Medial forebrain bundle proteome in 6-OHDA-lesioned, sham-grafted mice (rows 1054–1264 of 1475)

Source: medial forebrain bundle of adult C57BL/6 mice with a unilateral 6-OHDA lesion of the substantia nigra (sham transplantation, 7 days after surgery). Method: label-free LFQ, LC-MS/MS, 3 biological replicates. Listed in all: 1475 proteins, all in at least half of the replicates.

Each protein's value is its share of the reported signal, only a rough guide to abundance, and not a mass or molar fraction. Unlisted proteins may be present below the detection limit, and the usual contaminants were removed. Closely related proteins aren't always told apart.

Cytoplasmic dynein 1 intermediate chain 1 (Dync1i1) [O88485]: 55 ppm; Peflin (Pef1) [Q8BFY6]: 55 ppm; Active breakpoint cluster region-related protein (Abr) [Q5SSL4]: 55 ppm; OCIA domain-containing protein 1 (Ociad1) [Q9CRD0]: 55 ppm; Glycine--tRNA ligase (Gars1) [Q9CZD3]: 55 ppm; 2,4-dienoyl-CoA reductase [(3E)-enoyl-CoA-producing], mitochondrial (Decr1) [Q9CQ62]: 55 ppm; Thioredoxin domain-containing protein 17 (Txndc17) [Q9CQM5]: 55 ppm; NADH dehydrogenase [ubiquinone] 1 beta subcomplex subunit 3 (Ndufb3) [Q9CQZ6]: 54 ppm, detected in 2 of 3; Carboxypeptidase E (Cpe) [Q00493]: 54 ppm; ADP-ribosylation factor 6 (Arf6) [P62331]: 54 ppm; Beta-arrestin-1 (Arrb1) [Q8BWG8]: 54 ppm; Small nuclear ribonucleoprotein Sm D3 (Snrpd3) [P62320]: 54 ppm.
Protein SET (Set) [Q9EQU5]: 54 ppm; Vacuolar protein sorting-associated protein VTA1 homolog (Vta1) [Q9CR26]: 54 ppm; Acyl-protein thioesterase 2 (Lypla2) [Q9WTL7]: 54 ppm; F-box/LRR-repeat protein 16 (Fbxl16) [A2RT62]: 53 ppm; Protein SGT1 homolog (Sugt1) [Q9CX34]: 53 ppm; AP-3 complex subunit delta-1 (Ap3d1) [O54774]: 53 ppm; Coronin-2B (Coro2b) [Q8BH44]: 53 ppm; Phospholipid phosphatase 3 (Plpp3) [Q99JY8]: 53 ppm, detected in 2 of 3; Cullin-3 (Cul3) [Q9JLV5]: 53 ppm; Succinate--CoA ligase [GDP-forming] subunit beta, mitochondrial (Suclg2) [Q9Z2I8]: 53 ppm; Alpha-1-antitrypsin 1-4 (Serpina1d) [Q00897]: 52 ppm; Tyrosine-protein kinase Fyn (Fyn) [P39688]: 52 ppm.
Eukaryotic translation initiation factor 3 subunit A (Eif3a) [P23116]: 52 ppm; Sodium channel regulatory subunit beta-2 (Scn2b) [Q56A07]: 51 ppm; Heterogeneous nuclear ribonucleoprotein A/B (Hnrnpab) [Q99020]: 51 ppm, detected in 2 of 3; Receptor-type tyrosine-protein phosphatase N2 (Ptprn2) [P80560]: 51 ppm; Enhancer of rudimentary homolog (Erh) [P84089]: 51 ppm, detected in 2 of 3; 6-phosphogluconolactonase (Pgls) [Q9CQ60]: 51 ppm; Heterogeneous nuclear ribonucleoprotein U-like protein 2 (Hnrnpul2) [Q00PI9]: 50 ppm; Small ribosomal subunit protein uS8 (Rps15a) [P62245]: 50 ppm, detected in 2 of 3; Proteasome subunit beta type-6 (Psmb6) [Q60692]: 50 ppm, detected in 2 of 3; Heme oxygenase 2 (Hmox2) [O70252]: 50 ppm; Glutathione S-transferase omega-1 (Gsto1) [O09131]: 50 ppm; TBC1 domain family member 24 (Tbc1d24) [Q3UUG6]: 50 ppm.
STE20/SPS1-related proline-alanine-rich protein kinase (Stk39) [Q9Z1W9]: 49 ppm; Neurobeachin (Nbea) [Q9EPN1]: 49 ppm; Spermidine synthase (Srm) [Q64674]: 49 ppm; Lysosomal alpha-glucosidase (Gaa) [P70699]: 49 ppm; Acid ceramidase (Asah1) [Q9WV54]: 49 ppm; Large ribosomal subunit protein uL4 (Rpl4) [Q9D8E6]: 49 ppm; Large ribosomal subunit protein eL8 (Rpl7a) [P12970]: 48 ppm; Serine/arginine-rich splicing factor 1 (Srsf1) [Q6PDM2]: 48 ppm, detected in 2 of 3; Geranylgeranyl transferase type-2 subunit alpha (Rabggta) [Q9JHK4]: 48 ppm; ARF GTPase-activating protein GIT1 (Git1) [Q68FF6]: 48 ppm; Glycerol kinase (Gk) [Q64516]: 48 ppm; Cytoplasmic dynein 1 light intermediate chain 2 (Dync1li2) [Q6PDL0]: 48 ppm.
Sulfotransferase 4A1 (Sult4a1) [P63046]: 47 ppm; Glycerol-3-phosphate dehydrogenase [NAD(+)], cytoplasmic (Gpd1) [P13707]: 47 ppm, detected in 2 of 3; Ras-related protein Rab-8B (Rab8b) [P61028]: 47 ppm; Myelin expression factor 2 (Myef2) [Q8C854]: 47 ppm; Citron Rho-interacting kinase (Cit) [P49025]: 47 ppm; Sorting nexin-3 (Snx3) [O70492]: 47 ppm; EH domain-containing protein 1 (Ehd1) [Q9WVK4]: 47 ppm; Coiled-coil domain-containing protein 136 (Ccdc136) [Q3TVA9]: 47 ppm, detected in 2 of 3; Eukaryotic translation initiation factor 2 subunit 1 (Eif2s1) [Q6ZWX6]: 47 ppm; Twinfilin-1 (Twf1) [Q91YR1]: 47 ppm; Aminopeptidase B (Rnpep) [Q8VCT3]: 47 ppm, detected in 2 of 3; A-kinase anchor protein 12 (Akap12) [Q9WTQ5]: 47 ppm.
Peptidyl-glycine alpha-amidating monooxygenase (Pam) [P97467]: 47 ppm; Y-box-binding protein 1 (Ybx1) [P62960]: 46 ppm; Leucine-rich repeat LGI family member 3 (Lgi3) [Q8K406]: 46 ppm; COP9 signalosome complex subunit 2 (Cops2) [P61202]: 46 ppm, detected in 2 of 3; Cullin-5 (Cul5) [Q9D5V5]: 46 ppm; Small ribosomal subunit protein eS27 (Rps27/Rps27l) [Q6ZWU9]: 46 ppm; Small ribosomal subunit protein eS19 (Rps19) [Q9CZX8]: 46 ppm; Bifunctional glutamate/proline--tRNA ligase (Eprs1) [Q8CGC7]: 46 ppm; Protein disulfide-isomerase A6 (Pdia6) [Q922R8]: 46 ppm; 26S proteasome non-ATPase regulatory subunit 11 (Psmd11) [Q8BG32]: 46 ppm; SERPINE1 mRNA-binding protein 1 (Serbp1) [Q9CY58]: 46 ppm; Large ribosomal subunit protein eL13 (Rpl13) [P47963]: 46 ppm.
Phosphatidylinositol 5-phosphate 4-kinase type-2 alpha (Pip4k2a) [O70172]: 46 ppm; RasGAP-activating-like protein 1 (Rasal1) [Q9Z268]: 45 ppm; Aldehyde dehydrogenase family 3 member A2 (Aldh3a2) [P47740]: 45 ppm; Glucosidase 2 subunit beta (Prkcsh) [O08795]: 45 ppm; PC4 and SFRS1-interacting protein (Psip1) [Q99JF8]: 45 ppm; Aldehyde dehydrogenase X, mitochondrial (Aldh1b1) [Q9CZS1]: 45 ppm; Hyaluronan and proteoglycan link protein 4 (Hapln4) [Q80WM4]: 45 ppm; Dual specificity mitogen-activated protein kinase kinase 4 (Map2k4) [P47809]: 45 ppm; Vesicle-trafficking protein SEC22b (Sec22b) [O08547]: 45 ppm, detected in 2 of 3; Small ribosomal subunit protein eS10 (Rps10) [P63325]: 45 ppm; Mitochondrial Rho GTPase 1 (Rhot1) [Q8BG51]: 44 ppm; Annexin A7 (Anxa7) [Q07076]: 44 ppm.
Ras-related protein Rap-2a (Rap2a) [Q80ZJ1]: 44 ppm; Formin-binding protein 1 (Fnbp1) [Q80TY0]: 44 ppm; Glucosamine-6-phosphate deaminase 1 (Gnpda1) [O88958]: 44 ppm; Microtubule cross-linking factor 3 (Mtcl3) [Q6NZL0]: 43 ppm; Proteasome subunit beta type-7 (Psmb7) [P70195]: 43 ppm; Methylcrotonoyl-CoA carboxylase beta chain, mitochondrial (Mccc2) [Q3ULD5]: 43 ppm; Serine/threonine-protein kinase 24 (Stk24/Stk26/Stk25) [Q99KH8]: 43 ppm; Large ribosomal subunit protein uL1 (Rpl10a) [P53026]: 43 ppm; NEDD8-conjugating enzyme Ubc12 (Ube2m) [P61082]: 42 ppm, detected in 2 of 3; Ectonucleoside triphosphate diphosphohydrolase 2 (Entpd2) [O55026]: 42 ppm; MAP kinase-activating death domain protein (Madd) [Q80U28]: 42 ppm, detected in 2 of 3; Septin-9 (Septin9) [Q80UG5]: 42 ppm.
Complex I assembly factor ACAD9, mitochondrial (Acad9) [Q8JZN5]: 42 ppm; Adenylate cyclase type 5 (Adcy5) [P84309]: 42 ppm; Monocarboxylate transporter 1 (Slc16a1) [P53986]: 42 ppm; MICOS complex subunit MIC13 (Micos13) [Q8R404]: 42 ppm; ELAV-like protein 2 (Elavl2/Elavl4) [Q60899]: 41 ppm; PRA1 family protein 2 (Praf2) [Q9JIG8]: 41 ppm; Serine/arginine-rich splicing factor 2 (Srsf2) [Q62093]: 41 ppm, detected in 2 of 3; Calcineurin B homologous protein 1 (Chp1) [P61022]: 41 ppm; Transmembrane emp24 domain-containing protein 9 (Tmed9) [Q99KF1]: 40 ppm; Diphosphoinositol polyphosphate phosphohydrolase 3-beta (Nudt11/Nudt10) [P0C028]: 40 ppm; Catenin delta-2 (Ctnnd2) [O35927]: 40 ppm, detected in 2 of 3; Dipeptidyl peptidase 3 (Dpp3) [Q99KK7]: 40 ppm.
5'-3' exonuclease PLD3 (Pld3) [O35405]: 40 ppm; Tumor protein p63-regulated gene 1-like protein (Tprg1l) [Q9DBS2]: 40 ppm, detected in 2 of 3; Ankyrin-1 (Ank1) [Q02357]: 40 ppm; Isochorismatase domain-containing protein 2A (Isoc2a) [P85094]: 40 ppm; Syntaxin-binding protein 5 (Stxbp5) [Q8K400]: 40 ppm, detected in 2 of 3; Fibronectin type III and SPRY domain-containing protein 1 (Fsd1) [Q7TPM6]: 40 ppm; Delta-aminolevulinic acid dehydratase (Alad) [P10518]: 39 ppm; Neurexin-1 (Nrxn1) [Q9CS84]: 39 ppm; Trifunctional purine biosynthetic protein adenosine-3 (Gart) [Q64737]: 39 ppm; Omega-amidase NIT2 (Nit2) [Q9JHW2]: 39 ppm; Methylcrotonoyl-CoA carboxylase subunit alpha, mitochondrial (Mccc1) [Q99MR8]: 39 ppm; RNA-splicing ligase RtcB homolog (Rtcb) [Q99LF4]: 39 ppm.
Nesprin-1 (Syne1) [Q6ZWR6]: 38 ppm, detected in 2 of 3; Golgi apparatus protein 1 (Glg1) [Q61543]: 38 ppm, detected in 2 of 3; Inositol polyphosphate-4-phosphatase type I A (Inpp4a) [Q9EPW0]: 38 ppm; Junctional adhesion molecule C (Jam3) [Q9D8B7]: 37 ppm; Valine--tRNA ligase (Vars1) [Q9Z1Q9]: 37 ppm; 1-acyl-sn-glycerol-3-phosphate acyltransferase gamma (Agpat3) [Q9D517]: 37 ppm; Long-chain-fatty-acid--CoA ligase 1 (Acsl1) [P41216]: 37 ppm; 26S proteasome regulatory subunit 8 (Psmc5) [P62196]: 37 ppm; NFU1 iron-sulfur cluster scaffold homolog, mitochondrial (Nfu1) [Q9QZ23]: 37 ppm; CAP-Gly domain-containing linker protein 2 (Clip2) [Q9Z0H8]: 37 ppm; Secretory carrier-associated membrane protein 3 (Scamp3) [O35609]: 36 ppm; Actin-binding LIM protein 2 (Ablim2) [Q8BL65]: 36 ppm.
Phosphatidylinositol-binding clathrin assembly protein (Picalm) [Q7M6Y3]: 36 ppm; Enoyl-CoA delta isomerase 2 (Eci2) [Q9WUR2]: 36 ppm; NAD kinase 2, mitochondrial (Nadk2) [Q8C5H8]: 36 ppm; Charged multivesicular body protein 4b (Chmp4b) [Q9D8B3]: 36 ppm, detected in 2 of 3; Golgi reassembly-stacking protein 2 (Gorasp2) [Q99JX3]: 36 ppm; Thioredoxin domain-containing protein 5 (Txndc5) [Q91W90]: 35 ppm; 5'(3')-deoxyribonucleotidase, cytosolic type (Nt5c) [Q9JM14]: 35 ppm; Translin-associated protein X (Tsnax) [Q9QZE7]: 35 ppm; Small COPII coat GTPase SAR1B (Sar1b) [Q9CQC9]: 35 ppm; Cystatin-B (Cstb) [Q62426]: 35 ppm, detected in 2 of 3; Thimet oligopeptidase (Thop1) [Q8C1A5]: 34 ppm, detected in 2 of 3; G protein-regulated inducer of neurite outgrowth 1 (Gprin1) [Q3UNH4]: 34 ppm.
Glutathione peroxidase 1 (Gpx1) [P11352]: 34 ppm; Sorting nexin-4 (Snx4) [Q91YJ2]: 34 ppm; Cytoplasmic dynein 1 intermediate chain 2 (Dync1i2) [O88487]: 34 ppm; Sodium-driven chloride bicarbonate exchanger (Slc4a10) [Q5DTL9]: 34 ppm; Thioredoxin-related transmembrane protein 2 (Tmx2) [Q9D710]: 34 ppm; Catalase (Cat) [P24270]: 34 ppm; Lysophosphatidylserine lipase ABHD12 (Abhd12) [Q99LR1]: 34 ppm; RNA-binding protein Nova-1 (Nova1) [Q9JKN6]: 34 ppm; Thioredoxin, mitochondrial (Txn2) [P97493]: 34 ppm, detected in 2 of 3; Target of Myb1 membrane trafficking protein (Tom1) [O88746]: 33 ppm; Protein FAM136A (Fam136a) [Q9CR98]: 33 ppm; Propionyl-CoA carboxylase alpha chain, mitochondrial (Pcca) [Q91ZA3]: 33 ppm, detected in 2 of 3.
Phospholipid transfer protein C2CD2L (C2cd2l) [Q80X80]: 33 ppm; Dematin (Dmtn) [Q9WV69]: 33 ppm; Abl interactor 2 (Abi2) [P62484]: 33 ppm, detected in 2 of 3; Coronin-2A (Coro2a) [Q8C0P5]: 33 ppm; Diacylglycerol kinase beta (Dgkb) [Q6NS52]: 33 ppm, detected in 2 of 3; Selenium-binding protein 2 (Selenbp2/Selenbp1) [Q63836]: 33 ppm; 26S proteasome non-ATPase regulatory subunit 14 (Psmd14) [O35593]: 33 ppm; Lysosome-associated membrane glycoprotein 1 (Lamp1) [P11438]: 32 ppm; WD repeat-containing protein 47 (Wdr47) [Q8CGF6]: 32 ppm; Hepatocyte growth factor-regulated tyrosine kinase substrate (Hgs) [Q99LI8]: 32 ppm; Hyaluronan and proteoglycan link protein 1 (Hapln1) [Q9QUP5]: 32 ppm; Adapter molecule crk (Crk) [Q64010]: 32 ppm, detected in 2 of 3.
Protein phosphatase 1 regulatory subunit 14A (Ppp1r14a) [Q91VC7]: 32 ppm; Lysosome-associated membrane glycoprotein 5 (Lamp5) [Q9D387]: 32 ppm; Ras-related protein Rab-3B (Rab3b) [Q9CZT8]: 32 ppm, detected in 2 of 3; 1-acyl-sn-glycerol-3-phosphate acyltransferase alpha (Agpat1) [O35083]: 32 ppm; Acyl-protein thioesterase 1 (Lypla1) [P97823]: 32 ppm, detected in 2 of 3; Metaxin-1 (Mtx1) [P47802]: 32 ppm; Proteasome activator complex subunit 1 (Psme1) [P97371]: 31 ppm; Monofunctional C1-tetrahydrofolate synthase, mitochondrial (Mthfd1l) [Q3V3R1]: 31 ppm; Spectrin beta chain, erythrocytic (Sptb) [P15508]: 31 ppm, detected in 2 of 3; Eukaryotic translation initiation factor 3 subunit B (Eif3b) [Q8JZQ9]: 31 ppm; Sorting nexin-12 (Snx12) [O70493]: 31 ppm; PRA1 family protein 3 (Arl6ip5) [Q8R5J9]: 31 ppm, detected in 2 of 3.
Eukaryotic translation initiation factor 2 subunit 3, X-linked (Eif2s3x/Eif2s3y) [Q9Z0N1]: 31 ppm, detected in 2 of 3; Tropomyosin alpha-4 chain (Tpm4) [Q6IRU2]: 31 ppm; Wolframin (Wfs1) [P56695]: 31 ppm, detected in 2 of 3; NEDD8-activating enzyme E1 regulatory subunit (Nae1) [Q8VBW6]: 31 ppm, detected in 2 of 3; Dolichyl-diphosphooligosaccharide--protein glycosyltransferase subunit 2 (Rpn2) [Q9DBG6]: 31 ppm; Mitochondrial inner membrane m-AAA protease component AFG3L2 (Afg3l2) [Q8JZQ2]: 31 ppm; Intersectin-1 (Itsn1) [Q9Z0R4]: 31 ppm; Adenylosuccinate synthetase isozyme 1 (Adss1) [P28650]: 31 ppm, detected in 2 of 3; Phenylalanine--tRNA ligase beta subunit (Farsb) [Q9WUA2]: 30 ppm; Nucleolar protein 3 (Nol3) [Q9D1X0]: 30 ppm; Serine/threonine-protein kinase BRSK2 (Brsk2) [Q69Z98]: 30 ppm; Inter-alpha-trypsin inhibitor heavy chain H3 (Itih3) [Q61704]: 30 ppm, detected in 2 of 3.
RNA transcription, translation and transport factor protein (RTRAF) [Q9CQE8]: 30 ppm; AP-3 complex subunit mu-2 (Ap3m2) [Q8R2R9]: 30 ppm, detected in 2 of 3; Charged multivesicular body protein 6 (Chmp6) [P0C0A3]: 30 ppm; Myotubularin-related protein 5 (Sbf1) [Q6ZPE2]: 30 ppm, detected in 2 of 3; Dolichyl-diphosphooligosaccharide--protein glycosyltransferase subunit 1 (Rpn1) [Q91YQ5]: 30 ppm; MOB-like protein phocein (Mob4) [Q6PEB6]: 30 ppm, detected in 2 of 3; Nuclease EXOG, mitochondrial (Exog) [Q8C163]: 29 ppm; Membrane protein MLC1 (Mlc1) [Q8VHK5]: 29 ppm, detected in 2 of 3; AP-1 complex subunit mu-1 (Ap1m1) [P35585]: 29 ppm, detected in 2 of 3; Eukaryotic translation initiation factor 3 subunit L (Eif3l) [Q8QZY1]: 29 ppm; Adapter Sh3bgrl (Sh3bgrl) [Q9JJU8]: 29 ppm, detected in 2 of 3; Calcium uniporter protein, mitochondrial (Mcu) [Q3UMR5]: 29 ppm.
Regulator of G-protein signaling 7 (Rgs7) [O54829]: 29 ppm, detected in 2 of 3; Mitofusin-2 (Mfn2) [Q80U63]: 29 ppm, detected in 2 of 3; Heat shock 70 kDa protein 1A (Hspa1a/Hspa1b) [Q61696]: 29 ppm; Pituitary adenylate cyclase-activating polypeptide type I receptor (Adcyap1r1) [P70205]: 29 ppm; Prefoldin subunit 5 (Pfdn5) [Q9WU28]: 29 ppm; Cell cycle exit and neuronal differentiation protein 1 (Cend1) [Q9JKC6]: 29 ppm; Optic atrophy 3 protein homolog (Opa3) [Q505D7]: 29 ppm.